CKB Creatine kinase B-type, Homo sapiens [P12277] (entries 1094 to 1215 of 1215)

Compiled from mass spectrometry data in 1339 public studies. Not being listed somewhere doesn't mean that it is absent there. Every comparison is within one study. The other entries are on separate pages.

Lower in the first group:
• human NCI-H1944 lung adenocarcinoma cells | IFN-γ (48 h) vs no IFN-γ, both with PTP4A1 siRNA | 1.4-fold (n=3)
• human PC3 prostate cancer cells vs human RWPE-1 benign prostate epithelial cells | PC3 prostate cancer cells vs benign RWPE-1 cells, both in MEM | 5.8-fold (n=3)
• human PC3 cells | compound T (48 h) vs DMSO | 2.2-fold (n=3)
• bioprinted 3D vascularized placenta barrier tissue models made from primary human trophoblasts and stroma cells | late-stage vs early-stage model | 1.7-fold (n=3)
• in vitro differentiated human SGBS adipocytes | rosiglitazone vs DMSO (8 days) | 1.7-fold (n=3)
• in vitro differentiated human SGBS adipocytes | 10 µM TBBPA vs DMSO (8 days) | 1.9-fold (n=4)
• in vitro differentiated human SGBS adipocytes | 10 µM TCBPA vs DMSO (8 days) | 1.9-fold (n=4)
• human SH-SY5Y neuroblastoma cells | heterozygous USP7 knockout vs wild type, differentiated | 1.8-fold (n=3)
• human SH-SY5Y neuroblastoma cells | retinoic acid in 10% FBS for 6 days vs undifferentiated | 1.5-fold (n=3)
• human SH-SY5Y neuroblastoma cells | differentiation for 10 days vs undifferentiated, wild type | 1.6-fold (n=3)
• skin biopsies of human volunteers and psoriasis patients | psoriatic lesional skin vs healthy skin | 2.5-fold (n=5)
• skin biopsies of human volunteers and psoriasis patients | lesional vs normally looking skin of psoriasis patients | 2.4-fold (n=5)
• full-thickness skin biopsies from leg wounds of healthy older adults | 2 days after wounding vs 1 day after wounding | 2-fold (n=14)
• full-thickness skin biopsies from leg wounds of healthy older adults | 7 days after wounding vs 1 day after wounding | 2.2-fold (n=14)
• skin tape strips from adults with moderate-to-severe atopic dermatitis, abrocitinib arm | abrocitinib 4 weeks vs before treatment, lesional skin | 1.5-fold (n=11)
• human SNU475 hepatocarcinoma cells | PRDX6 knockout vs wild type | 1.6-fold (n=4)
• sonicate fluid from arthroplasty components removed at revision surgery from people | periprosthetic joint infection vs non-infectious arthroplasty failure | 2.4-fold (n=24)
• human pluripotent stem cells differentiating into cerebral organoids | 4 days vs 0 min of differentiation | 1.4-fold (n=4)
• human SW620 colorectal adenocarcinoma cells vs human SW480 colorectal adenocarcinoma cells | SW620 vs SW480 cells | 2.6-fold (n=3)
• human SW620 colorectal adenocarcinoma cells | Pladienolide B (1.5 nM, 48 h) vs untreated | 1.4-fold (n=3)
• single-cell-derived spheroids of human SW620 colorectal cancer cells vs single-cell-derived spheroids of human SW480 colorectal cancer cells | SW620 (lymph node metastasis-derived) vs SW480 (primary tumour-derived) | 9.1-fold (n=11)
• human naive pluripotent stem cells differentiated in 2D culture toward trophectoderm | 2% DMSO vs N2B27 medium without DMSO | 1.5-fold
• human UM-Chor1 chordoma cells expressing Cas9 | TBXT-inhibiting DARPin D4 vs control DARPin E3_5, both with non-targeting sgRNA | 1.9-fold (n=3)
• human UM-Chor1 chordoma cells expressing Cas9 | TBXT-inhibiting DARPin D4 vs control DARPin E3_5, both with IGFBP3 knockout | 1.6-fold (n=3)
• visceral abdominal adipose tissue of adults | severe obesity vs non-obese controls | 1.7-fold (n=16)
• human WERI-RB1 retinoblastoma cells | etoposide-resistant WERI-ETOR vs parental WERI-RB1 | 1.5-fold (n=5)

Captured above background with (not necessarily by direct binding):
• anti-FLAG pull-downs from human 293 cells transfected with FLAG-AK2 vs anti-FLAG pull-downs from human 293 cells transfected with empty vector | FLAG-AK2 pull-down vs empty vector pull-down, both SDA crosslinked in cells | 3-fold (n=3)
• TRIM25 co-immunoprecipitations from TRIM25-knockout human 293T cells with doxycycline-inducible TRIM25 | TRIM25-R54P vs no TRIM25 (knockout), 32 h after Sindbis virus infection | 6.8-fold (n=3)
• BioID streptavidin pull-downs of BirA*-GR from human Flp-In T-REx 293 cells vs streptavidin pull-downs of BirA* control from human Flp-In T-REx 293 cells | BirA*-GR pull-down vs BirA* alone, both vehicle-treated | 10-fold (n=2)
• streptavidin pull-downs of BioID-labelled proteins from human Flp-In T-REx 293 cells | PIH1D1 BioID vs EGFP BioID, starvation | 2-fold (n=3)
• streptavidin pull-downs of BioID-labelled proteins from human Flp-In T-REx 293 cells | UXT BioID vs EGFP BioID, with FBS | 2.7-fold (n=3)
• streptavidin pull-downs of BioID-labelled proteins from human Flp-In T-REx 293 cells | UXT BioID vs EGFP BioID, starvation | 2.9-fold (n=3)
• streptavidin BioID pull-downs from human HEK293 T-REx Flp-In cells | METTL3-BirA* (C-terminal) pull-down vs NLS-BirA* | 2.8-fold (n=4)
• immunoprecipitates from DSP-crosslinked human HCT116 cells | anti-Protrudin immunoprecipitation vs no-antibody control | 3.2-fold (n=3)
• streptavidin pull-downs of biotinylated nuclear proteins from human HCT116 cells | RBM42-APEX2 pull-down vs parental control without APEX2, untreated | quantified only in RBM42-APEX2 untreated (n=3)
• streptavidin pull-downs of biotinylated nuclear proteins from human HCT116 cells | RBM42-APEX2 pull-down vs parental control without APEX2, both etoposide-treated | quantified only in RBM42-APEX2 etoposide (n=3)
• Strep-Tactin pull-downs from human HEK293 Flp-In T-REx cells stably expressing Strep-HA tagged bait proteins | PP1alpha pull-down vs GFP alone | 8.1-fold (n=3)
• streptavidin pull-downs of biotinylated proteins from human HEK293 Flp-In T-REx cells carrying BirA*-FLAG-HDLBP | BirA*-FLAG-HDLBP induced (doxycycline) vs uninduced, both with biotin | quantified only in HDLBP BioID (n=2)
• anti-FLAG pull-downs from human HEK293 cells transfected with FLAG-tagged constructs | FLAG-POLR3B R103H pull-down vs empty FLAG vector, both with riluzole | 2.7-fold (n=3)
• anti-FLAG pull-downs from human HEK293 cells transfected with FLAG-tagged constructs | FLAG-POLR3B wild type pull-down vs empty FLAG vector, 11 h | 2.3-fold (n=3)
• streptavidin pull-downs of biotinylated proteins from human HEK293 cells | APEX2-CFTR WT pull-down vs non-transfected cells | 23-fold (n=3)
• APEX2 proximity-labelling streptavidin pull-downs from human HEK293 Flp-In T-REx cells | APEX2-ULK1 vs APEX2 alone, both with non-targeting siRNA | 4-fold (n=3)
• APEX2 proximity-labelling streptavidin pull-downs from human HEK293 Flp-In T-REx cells | APEX2-ULK1 vs APEX2 alone, both with FIP200 siRNA | 2.7-fold (n=3)
• streptavidin pull-downs of biotinylated proteins from human HEK293 cells expressing split-TurboID constructs | RAB5C-SAMM50 split-TurboID vs SAMM50 C-terminal half alone, steady state | quantified only in RAB5C-SAMM50 split (n=3)
• anti-GFP pull-downs from human HEK293 cells | GFP-NRBP1 pull-down vs wild-type cells (no GFP), untreated | 2.1-fold (n=5, technical repeats)
• pull-downs with recombinant K57A-Rlig1 from lysates of human HEK293 Rlig1-knockout cells vs pull-downs with beads alone from lysates of human HEK293 Rlig1-knockout cells | K57A-Rlig1 pull-down vs bead control, menadione-treated cells | 4.1-fold (n=3)
• acyl-biotin exchange streptavidin pull-downs from human HEK293 cells | hydroxylamine-treated (S-palmitoylated protein enrichment) vs no hydroxylamine control | 5.3-fold (n=4)
• streptavidin pull-downs from human HEK293T cell lysate | Ap3A photoaffinity probe with UV vs beads only | 800-fold (n=3)
• streptavidin pull-downs from human HEK293T cell lysate | Ap3A photoaffinity probe vs control compound con-1 | 27-fold (n=3)
• streptavidin pull-downs from human HEK293T cell lysate | Ap3A photoaffinity probe with UV vs without UV | 65-fold (n=3)
• anti-GFP pull-downs from human HEK293T cells transiently expressing GFP-fusion proteins | GFP-TRIB2 pull-down vs GFP alone | 6.3-fold (n=3)
• lysosome immunoprecipitations from human 293T cells expressing tagged TMEM192 | TMEM192-3xHA vs TMEM192-2xFLAG IP, in parental cells | 5-fold (n=4)
• lysosome immunoprecipitations from human 293T cells expressing tagged TMEM192 | TMEM192-3xHA vs TMEM192-2xFLAG IP, in TECPR2 mutant cells | 2.6-fold (n=4)
• streptavidin pull-downs from patient-derived glioblastoma culture U3017MG | endocytosed biotinylated capture vs control capture, hypoxia | 5.3-fold (n=3)
• primary high-grade serous ovarian cancer cells derived from patient ascites and cultured ex vivo | 3D spheres enriched for cancer stem cells vs adherent 2D culture | 2.4-fold (n=10)
• APEX2 proximity-labelling streptavidin pull-downs from human U2OS Flp-In T-REx cells expressing mitochondria-anchored FRB-FIS1 | APEX2-ULK1 wild type vs APEX2 alone, both tethered to mitochondria | 4.1-fold (n=3)

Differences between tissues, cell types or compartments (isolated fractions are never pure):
• Homo sapiens A549 cells | late vs early endosomes, infected without amphotericin B | 1.9-fold higher (n=3)
• Homo sapiens | primary adipocytes vs stromal vascular fraction | 7.4-fold higher (n=7)
• guanidine-HCl extracts of thoracic aortic aneurysm tissue from patients | anion exchange early peak vs protein extract | 4.2-fold higher (n=3)
• guanidine-HCl extracts of thoracic aortic aneurysm tissue from patients | anion exchange late peak vs early peak | 4.9-fold lower (n=3)
• guanidine-HCl extracts of thoracic aortic aneurysm tissue from patients | anion exchange late peak vs protein extract | 2.3-fold lower (n=4)
• guanidine-HCl extracts of thoracic aortic aneurysm tissue from patients | heparin cation exchange peak vs protein extract | 10-fold lower (n=4)
• extracellular vesicles isolated by density gradient from postmortem brain tissue of individuals with Alzheimer's disease | density fraction 4 (endo-lysosomal-enriched EVs) vs fraction 1 (plasma membrane-enriched EVs) | 3.7-fold higher (n=8)
• extracellular vesicles isolated by density gradient from postmortem brain tissue of individuals with Alzheimer's disease | density fraction 8 vs fraction 1 | 6-fold higher (n=5)
• Homo sapiens | artery vs adjacent parenchyma, non-demented control | 1.7-fold lower (n=4)
• cortical brain tissue of healthy adult humans | isolated cerebral vessels vs bulk cortical tissue | 24-fold lower (n=4)
• Homo sapiens cultured cells | nucleus vs cytoplasm in mock-infected cells | 6.2-fold lower (n=4)
• conditioned medium of human DiFi colorectal cancer cells | supermeres vs extracellular vesicle pellet, 3D culture | 3.4-fold higher (n=3)
• Homo sapiens | embryonic stem cells vs foreskin fibroblasts | 9.7-fold higher (n=3)
• laser-microdissected epithelial cells from human fallopian tube lesions and high-grade serous carcinoma | FOXJ1-positive vs FOXJ1-negative epithelium | 2.2-fold higher (n=25)
• Homo sapiens | fibroblasts vs embryonic stem cells | 3-fold lower (n=3)
• Homo sapiens | fibroblastic focus vs adjacent alveoli | 2.4-fold lower (n=6)
• Homo sapiens | fibroblasts vs iPSCs | 3.7-fold lower (n=3)
• Homo sapiens | foreskin fibroblasts vs H9 embryonic stem cells | 1.5-fold lower (n=3)
• Homo sapiens | foreskin fibroblasts vs HS980 embryonic stem cells | 2.1-fold lower (n=3)
• Homo sapiens | HCT116 vs HCT15 cells, both with BSA vehicle | 64-fold higher (n=6)
• Homo sapiens HEK293F cells | nuclear fraction vs cytoplasmic fraction | 21-fold lower (n=4)
• human HEK293T cells expressing cleavable epitope-tagged REEP5 | microsomes vs cell lysate | 1.5-fold lower (n=3)
• human HEK293T cells expressing cleavable epitope-tagged SEC61b | microsomes vs cell lysate | 1.8-fold lower (n=3)
• Homo sapiens | HepG2 cells vs PH5CH hepatocytes | 3.7-fold higher (n=3)
• Homo sapiens | HLE cells vs PH5CH hepatocytes | 12-fold lower (n=3)
• Homo sapiens | Huh-7 Lunet hepatoma cells vs HEK293 cells | 2.5-fold lower (n=4)
• Homo sapiens | HUVECs vs iPSCs | 250-fold lower (n=3)
• Homo sapiens | hiPS cells vs HEK293 cells, both carrying inducible KRAB-dCas9 | 2.1-fold lower (n=3)
• Homo sapiens iPSC-derived cortical neurons | neurites vs somata, wild-type ZNF804A | 1.6-fold higher (n=5)
• Homo sapiens | KURAMOCHI vs OVSAHO cells | 7.9-fold higher (n=6)
• laser-microdissected formalin-fixed paraffin-embedded lung sections from people with idiopathic pulmonary fibrosis | blood vessels vs alveoli | 3.1-fold higher (n=3)
• Homo sapiens | MCF-7 vs HEK293 cells | 110-fold lower (n=3)
• Homo sapiens extracellular vesicles | MDA-MB-453 exosomes vs MCF7 exosomes | 65-fold higher (n=4)
• human neural stem cells | nucleus vs whole cell input | 4.5-fold lower (n=4)
• human neural stem cells | nucleus vs cytosol | 4.7-fold lower (n=4)
• Homo sapiens | hSYN1::dTomato+ neurons vs SOX2::EGFP+ progenitors at day 120 | 1.4-fold lower (n=3)
• Homo sapiens | islets vs exocrine tissue, non-pregnant | 1.7-fold higher (n=6)
• Homo sapiens | PC3 vs 22RV1 cells, both vehicle controls in full medium | 11-fold lower (n=2)
• Homo sapiens prefrontal cortex | large EVs vs small EVs, both from non-demented controls | 3-fold higher (n=3, technical repeats)
• Homo sapiens | RKO cells vs iPSCs | 6.7-fold lower (n=3)
• Homo sapiens | SCC-25 cells vs HSC-6 cells | quantified only in SCC-25 (n=3)
• Homo sapiens skeletal muscle | type II vs type I fibers, before training | 6.8-fold lower (n=12)
• Homo sapiens skeletal muscle | type II vs type I fibers, before training | 3.4-fold lower (n=12)
• Homo sapiens skeletal muscle fibers | fast-twitch vs slow-twitch fibers, before training | 29-fold lower (n=5)
• Homo sapiens | skull vs pelvis | 2.6-fold higher (n=15)
• Homo sapiens | skull vs vertebra | 3.1-fold higher (n=15)
• Homo sapiens | tumor cell compartment vs stroma compartment, primary tumor | 2-fold lower (n=12)
• human SW480 colorectal cancer cells | small extracellular vesicles vs cell lysate | 1.7-fold higher (n=3)
• human SW480 colorectal cancer cells | large extracellular vesicles vs cell lysate | 2.8-fold higher (n=3)
• human SW480 colorectal cancer cells | small membrane-bound remnants vs cell lysate | 3.1-fold higher (n=3)
• human SW620 colorectal cancer cells | small extracellular vesicles vs cell lysate | 1.5-fold higher (n=3)
• human SW620 colorectal cancer cells | large extracellular vesicles vs cell lysate | 1.8-fold higher (n=3)
• human SW620 colorectal cancer cells | small membrane-bound remnants vs cell lysate | 2.1-fold higher (n=3)
• Homo sapiens | fibroblast-like synoviocytes vs mesenchymal stromal cells | 2.6-fold higher (n=5)
• Homo sapiens | visceral vs subcutaneous adipose tissue | 2.2-fold higher (n=32)
• Homo sapiens | whole adipose tissue vs stromal vascular fraction | 2.9-fold higher (n=7)

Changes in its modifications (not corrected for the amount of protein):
• K101 acetylation (P12277): human HAP1 cells | HDAC3 knockout with catalytically inactive HDAC3 vs wild type | 1.9-fold lower (n=3)
• K107 acetylation (P12277): human HAP1 cells | HDAC3 knockout with catalytically inactive HDAC3 vs wild type | 1.7-fold lower (n=3)
• K247 acetylation (P12277): human HAP1 cells | HDAC3 knockout with catalytically inactive HDAC3 vs wild type | 1.8-fold lower (n=3)
• K265 acetylation (P12277): human HAP1 cells | HDAC3 knockout with catalytically inactive HDAC3 vs wild type | 1.6-fold lower (n=3)
• K304 acetylation (P12277): human HAP1 cells | HDAC3 knockout with catalytically inactive HDAC3 vs wild type | 1.7-fold lower (n=3)
• K304 ubiquitylation (GlyGly on lysine) (P12277): left atrial appendage tissue of patients undergoing cardiac valve surgery | atrial fibrillation vs sinus rhythm | 1.9-fold lower (n=3)
• K307 acetylation (P12277): human HAP1 cells | HDAC3 knockout with catalytically inactive HDAC3 vs wild type | 1.9-fold lower (n=3)
• K313 acetylation (P12277): human HAP1 cells | HDAC3 knockout with catalytically inactive HDAC3 vs wild type | 2-fold lower (n=3)
• K313 ubiquitylation (GlyGly on lysine) (P12277): left atrial appendage tissue of patients undergoing cardiac valve surgery | atrial fibrillation vs sinus rhythm | 1.7-fold lower (n=3)
• S199 phosphorylation (P12277): human pluripotent stem cells differentiating into cerebral organoids | 4 days vs 0 min of differentiation | 1.7-fold lower (n=4)